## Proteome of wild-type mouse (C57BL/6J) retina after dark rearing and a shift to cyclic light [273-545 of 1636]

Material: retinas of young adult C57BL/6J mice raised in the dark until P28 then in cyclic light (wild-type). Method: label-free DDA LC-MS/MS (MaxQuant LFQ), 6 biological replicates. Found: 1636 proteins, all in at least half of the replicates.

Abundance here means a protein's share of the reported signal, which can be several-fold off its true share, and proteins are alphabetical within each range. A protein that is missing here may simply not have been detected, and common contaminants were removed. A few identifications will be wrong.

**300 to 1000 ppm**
- Actr1a
- Ahcy
- Alyref/Alyref2
- Ap2a2
- Aqp4
- Arl3
- Atp5pf
- Atp6v1g1
- C1qbp
- Cadps
- Camk2d
- Cand1
- Cbr1
- Cbx3
- Cct6a
- Cd47
- Cdc42
- Cisd1
- Cox5b
- Cox7a2
- Crybb3
- Crygb
- Crym
- Ctsd
- Cycs
- Dcps
- Dctn2
- Ddah1
- Ddt
- Ddx1
- Dld
- Dpysl4
- Dpysl5
- Dstn
- Dync1h1
- Dynll2
- Eif1
- Erh
- Gfap
- Gnb3
- Gpm6a
- Grk1
- Hdgfl3
- Hmgb3
- Hnrnpm
- Hspa12a
- Hspa4
- Hspa4l
- Hspa5
- Hspa9
- Impg2
- Inpp1
- Luc7l3
- Map4
- Mapre2
- Mecp2
- Mtatp8
- Nap1l1
- Napb
- Nasp
- Naxe
- Ndufa8
- Ndufs1
- Ndufv2
- Nono
- Opn1sw
- Pcbp2
- Pdxk
- Pea15
- Pfkp
- Ppa1
- Ppp2r1a
- Prxl2a
- Psap
- Pura
- Purb
- Pygb
- Rab1b
- Rbmxl1
- Rcn2
- Rpl14
- Rpl23a
- Rplp0
- Rps10
- Rps16
- Rps25
- Rtn1
- Rtn3
- RTRAF
- Scamp5
- Slc24a1
- Slc25a12
- Slc6a1
- Slmap
- Smim40
- Srsf1
- Srsf4
- Ssb
- Sub1
- Sv2a
- Tagln3
- Tcp1
- Ube2v1
- Uchl1
- Vat1l
- Vps35
- Wars1
- Ywhah

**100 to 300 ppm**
- Acot7
- Actr3
- Agpat3
- Ak1
- Aldh2
- Amph
- Ank2
- Anxa1
- Anxa6
- Ap2m1
- Arhgap1
- Asrgl1
- Atp2a2
- Atp5if1
- Atp6v0a1
- Atp6v1g2
- Banf1
- Baz1b
- Bin1
- Cadm2
- Calb1
- Capza2
- Cct3
- Cct7
- Cct8
- Clta
- Cltb
- Cmpk1
- Cndp2
- Copz1
- Cotl1
- Cox5a
- Cox6b1
- Cplx2
- Cryba2
- Crybb1
- Csnk2a1
- Ctbp2
- Ddx3x/D1Pas1
- Ddx6
- Dek
- Dlg2
- Dlst
- Dnaja1
- Eci1
- Eif4a2
- Eif4h
- Eif5a/Eif5a2
- Elavl1
- Epb41
- Epb41l3
- Esd
- Ewsr1
- Fam98b
- Fh
- Ganab
- Gatd3
- Glud1
- Gnb5
- Gpm6b
- Gucy2e
- H1f10
- Hint1
- Hint2
- Hk2
- Hmgn3
- Hnrnpdl
- Hsp90b1
- Idh1
- Immt
- Impa1
- Impg1
- Khdrbs1
- Khsrp
- Kiaa0513
- Kpnb1
- Lbhd1
- Lin7a
- Lrrc59
- Lta4h
- Macroh2a2
- Map2
- Mapre3
- Mapt
- Msn
- Myef2
- Ncald
- Ndrg2
- Ndufab1
- Ndufs5
- Nme1
- Npepps
- Oat
- Ogdh
- Otub1
- Oxct1
- P4hb
- Pcp2
- Pde6b
- Pgm1
- Phb1
- Phb2
- Phpt1
- Pitpna
- Ppa2
- Ppp2ca
- Psma1
- Psma7
- Psmc6
- Ptbp2
- Ptges3
- Pvalb
- Pygm
- Rab10
- Rab11b/Rab11a
- Rab14
- Rap1b
- Rpl13
- Rpl15
- Rpl17
- Rpl18
- Rpl27a
- Rpl28
- Rpl4
- Rpl6
- Rpl7
- Rpl7a
- Rpl8
- Rpl9
- Rpn2
- Rps12
- Rps17
- Rps18
- Rps19
- Rps2
- Rps20
- Rps3
- Rps3a
- Rps7
- Rps8
- Rtcb
- Scamp1
- Scgn
- Sdha
- Sec22b
- Septin7
- Sh3gl2
- Slc17a7
- Slc25a22
- Slc32a1
- Slc6a11
- Snrpd2
- St13
- Stip1
- Syn1
- Synpr
- Thy1
- Top2b
- Tpm3
- Trim28
- Tufm
- U2af1
- Uqcrb
- Vapa
- Wdr1